Streptomyces coelicolor SCO1013 – Mut-like protein

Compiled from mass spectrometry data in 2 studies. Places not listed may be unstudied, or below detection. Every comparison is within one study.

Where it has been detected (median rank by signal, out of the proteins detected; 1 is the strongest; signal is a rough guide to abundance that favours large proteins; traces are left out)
- cultured cells	#1200 of 1900 (2 studies, 1200 to 1300)

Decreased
- Streptomyces coelicolor colonies grown on SFM agar | strain 2H1A vs wild type | 2.1× (n=3)
- Streptomyces coelicolor colonies grown on SFM agar | strain 2H1I vs wild type | 3.1× (n=3)
- Streptomyces coelicolor colonies grown on SFM agar | strain 9H1A vs wild type | 2.7× (n=3)